== Aipl1, Aryl-hydrocarbon-interacting protein-like 1, Mus musculus ==

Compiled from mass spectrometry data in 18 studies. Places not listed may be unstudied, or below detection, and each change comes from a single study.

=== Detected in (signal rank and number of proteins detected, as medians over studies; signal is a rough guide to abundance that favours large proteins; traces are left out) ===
* neural retina  no. 800 of 6200 (2 studies, 780 to 830)
* rod photoreceptors  no. 410 of 1100 (1 study)
* retina  no. 800 of 3800 (14 studies, middle half 650 to 1300)
* cone photoreceptors  no. 450 of 1100 (1 study)

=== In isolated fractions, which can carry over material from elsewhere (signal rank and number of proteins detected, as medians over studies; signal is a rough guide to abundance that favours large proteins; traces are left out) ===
* retina photoreceptor segments, photoreceptor segments  no. 570 of 3000 (1 study)
* retina outer nuclear layer, outer nuclear layer  no. 720 of 3200 (1 study)

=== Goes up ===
* neural retina of mice at postnatal day 18 | rd10 (vehicle-treated) vs normal C57BL/6J | 1.8× (n=4)

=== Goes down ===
* neural retina of mice | AdipoR1 knockout vs wild type | 1.5× (n=6)
* retina of Oat mutant mouse line | Oat knockout vs heterozygous | 1.8× (n=4)